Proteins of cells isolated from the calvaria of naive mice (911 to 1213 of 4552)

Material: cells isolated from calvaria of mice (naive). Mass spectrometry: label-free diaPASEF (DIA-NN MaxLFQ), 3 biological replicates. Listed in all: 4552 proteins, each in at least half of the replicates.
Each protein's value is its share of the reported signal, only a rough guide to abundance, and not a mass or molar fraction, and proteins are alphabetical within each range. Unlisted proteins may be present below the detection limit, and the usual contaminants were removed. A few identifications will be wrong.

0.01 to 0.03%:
gene_name	accession
Acadm	P45952
Acads	Q07417
Acan	Q61282
Acat1	Q8QZT1
Acin1	Q9JIX8
Actl6a	Q9Z2N8
Actr1a/Actr1b	P61164
Adar	Q99MU3
Adk	P55264
Adss1	P28650
Aff4	Q9ESC8
Aifm1	Q9Z0X1
Ak3	Q9WTP7
Akr1a1	Q9JII6
Aldh1a1	P24549
Aldh6a1	Q9EQ20
Alox15	P39654
Ampd2	Q9DBT5
Anp32e	P97822
Ap1b1/Ap2b1	O35643
Ap2b1	Q9DBG3
Apeh	Q8R146
Apex1	P28352
Arhgef1	Q61210
Arhgef6	Q8K4I3
Arl6ip5	Q8R5J9
Arl8a/Arl8b	Q8VEH3
Asns	Q61024
Atp1b3	P97370
Atp5f1d	Q9D3D9
Atp5mg	Q9CPQ8
Atp6v1e1	P50518
B4galnt1	Q09200
Bin2	D3Z6Q9
Bub3	Q9WVA3
C1qtnf3	Q9ES30
Cad	B2RQC6
Capn1	O35350
Caprin1	Q60865
Carhsp1	Q9CR86
Casp3	P70677
Cbr1	P48758
Cbx3	P23198
Ccdc6	D3YZP9
Cd47	Q61735
Cd9	P40240
Celf2	Q9Z0H4
Celsr2	Q9R0M0
Chd5/Chd4	A2A8L1
Cmpk2	Q3U5Q7
Cnp	P16330
Cnrip1	Q5M8N0
Col6a3	E9PWQ3
Cops2	P61202
Crkl	P47941
Cybc1	Q3TYS2
Dazap1	Q9JII5
Dclk2	Q6PGN3
Dcp1a	Q91YD3
Dcps	Q9DAR7
Dctn2	Q99KJ8
Ddah1	Q9CWS0
Ddx1	Q91VR5
Decr1	Q9CQ62
Dek	Q7TNV0
Diaph1	O08808
Dnaja2	Q9QYJ0
Dnm2	P39054
Dnm3	Q8BZ98
Dnmt1	P13864
Dok3	Q9QZK7
Dpysl3	Q62188
Dtymk	P97930
Dynll2	Q9D0M5
Echs1	Q8BH95
Eci1	P42125
Ecm1	Q61508
Eif2s3x/Eif2s3y	Q9Z0N1
Eif3b	Q8JZQ9
Eif3k	Q9DBZ5
Eif4b	Q8BGD9
Eif4g1	Q6NZJ6
Elob	P62869
Epb41	P48193
Ephb6	O08644
Eprs1	Q8CGC7
Ewsr1	Q61545
Fanca	Q9JL70
Fat1	A0A1L1SQU7
Fbll1	Q80WS3
Fcer1g	P20491
Fen1	P39749
Fga	E9PV24
Fkbp3	Q62446
Flot1	O08917
Fubp1	Q91WJ8
G3bp1	P97855
Gar1	Q9CY66
Gemin5	Q8BX17
Get3	O54984
Glod4	Q9CPV4
Gnai3	Q9DC51
Gng12	Q9DAS9
Gpd2	Q64521
Gpx4	O70325
Grk3/Grk2	Q3UYH7
Gsdmd	Q9D8T2
Gspt1	Q8R050
H1-1	P43275
H2-Q10	P01898
Hadh	Q61425
Hbb-b2	P02089
Hk2	O08528
Hmgb3	O54879
Hmox1	P14901
Hnrnpul2	Q00PI9
Hpcal1	P62748
Hsd11b1	P50172
Hsd17b4	P51660
Hspg2	Q05793
Htra4	A2RT60
Huwe1	Q7TMY8
Iars1	Q8BU30
Idh3b	Q91VA7
Ift140	E9PY46
Igf2r	Q07113
Igfbp4	P47879
Ighm	P01872
Igtp	Q9DCE9
Il1rap	Q61730
Ipo5	Q8BKC5
Ipo7	Q9EPL8
Isg15	Q64339
Itga2b	Q9QUM0
Itgal	P24063
Itgb3	O54890
Itpa	Q9D892
Lamp1	P11438
Lamtor3	O88653
Lcat	P16301
Lrp1	Q91ZX7
Lrpprc	Q6PB66
Lsm6	P62313
Luzp1	Q8R4U7
Ly6c2	P0CW03
Mad2l1	Q9Z1B5
Map3k3	Q61084
Mapk14	P47811
Matr3	Q8K310
Mcemp1	Q9D8U6
Mical1	Q8VDP3
Mki67	E9PVX6
Mmp11	Q02853
Mocos	Q14CH1
Msra	Q9D6Y7
Mst1	P26928
Mta2	Q9R190
Mybbp1a	Q7TPV4
Myg1	Q9JK81
Myo5a	Q99104
Nans	Q99J77
Napa	Q9DB05
Ndufa10	Q99LC3
Ndufa7	Q9Z1P6
Ndufb5	Q9CQH3
Nherf1	P70441
Niban1	Q3UW53
Nmral1	Q8K2T1
Nolc1	E9Q5C9
Npepps	Q11011
Nsfl1c	Q9CZ44
Nt5c3a	Q9D020
Nudc	O35685
Nup93	Q8BJ71
Oat	P29758
Ola1	Q9CZ30
Omd	O35103
Otc	P11725
Otub1	Q7TQI3
Pabpc6	Q9D4E6
Parvg	Q9ERD8
Pcbp2	Q61990
Pcdh8	Q7TSK3
Pdcd6	P12815
Pdlim1	O70400
Pdlim5	Q8CI51
Pex6	Q99LC9
Pgm1	Q9D0F9
Pgm2	Q7TSV4
Plcg2	Q8CIH5
Pld3	O35405
Pld4	Q8BG07
Pml	Q60953
Pmm2	Q9Z2M7
Ppa1	Q9D819
Ppp2r5a	Q6PD03
Ppp3ca	P63328
Pram1	Q6BCL1
Prcp	Q7TMR0
Prep	Q9QUR6
Prg2	Q61878
Prpf8	Q99PV0
Prps1l1	Q8C5R8
Psma6	Q9QUM9
Psma7	Q9Z2U0
Psmb10	O35955
Psmb6	Q60692
Psmb7	P70195
Psmd1	Q3TXS7
Psmd11	Q8BG32
Psmd3	P14685
Psmf1	Q8BHL8
Ptbp2	Q91Z31
Ptms	Q9D0J8
Ptpn11	P35235
Puf60	Q3UEB3
Pycard	Q9EPB4
Qsox1	Q8BND5
Rab21	P35282
Rab3a	P63011
Rab3d	P35276
Rad23b	P54728
Rbbp7	Q60973
Rbm14	Q8C2Q3
Rbm3	O89086
Rbm8a	Q9CWZ3
Rcc1	Q8VE37
Rnpep	Q8VCT3
Rpa1	Q8VEE4
Rpl18a	P62717
Rpl28	P41105
Rpl34	Q9D1R9
Rprd1b	Q9CSU0
Rps17	P63276
Rps27/Rps27l	Q6ZWU9
Rrm1	P07742
Rsu1	Q01730
Sae1	Q9R1T2
Sap18	O55128
Sars1	P26638
Sbf1	Q6ZPE2
Sec31b	Q3TZ89
Sec61g	P60060
Septin7	O55131
Septin9	Q80UG5
Serpina10	Q8R121
Sf3a1	Q8K4Z5
Sf3b1	Q99NB9
Sfxn1	Q99JR1
Sh3bgrl	Q9JJU8
Slc25a11	Q9CR62
Smap1	Q91VZ6
Smarca5	Q91ZW3
Smc1a	Q9CU62
Smc2	Q8CG48
Smc3	Q9CW03
Smchd1	Q6P5D8
Snap23	O09044
Snrnp200	Q6P4T2
Snrnp70	Q62376
Snrpa	Q62189
Snrpa1	P57784
Snrpd2	P62317
Snrpe	P62305
Snx2	Q9CWK8
Snx3	O70492
Sp100	O35892
Sparc	P07214
Spn	P15702
Srrt	Q99MR6
Srsf6	Q3TWW8
Ssb	P32067
St13	Q99L47
Strap	Q9Z1Z2
Stt3b	Q3TDQ1
Suclg1	Q9WUM5
Sugt1	Q9CX34
Sult1a1	P52840
Tcirg1	Q9JHF5
Tmed10	Q9D1D4
Tmed7	D3YZZ5
Tmem43	Q9DBS1
Tmx4	Q8C0L0
Tomm70	Q9CZW5
Top1	Q04750
Top2a	Q01320
Tor1aip1	Q921T2
Tpp2	Q64514
Trappc3	O55013
Ttf1	Q62187
Tubb2a/Tubb2b	Q7TMM9
Tut7	Q5BLK4
Txndc17	Q9CQM5
U2surp	Q6NV83
Uggt1	Q6P5E4
Ugp2	Q91ZJ5
Usp14	Q9JMA1
Vamp8	O70404
Vrk1	Q80X41
Wasf2	Q8BH43
Xpo5	Q924C1
Zfyve26	Q5DU37
Zyx	Q62523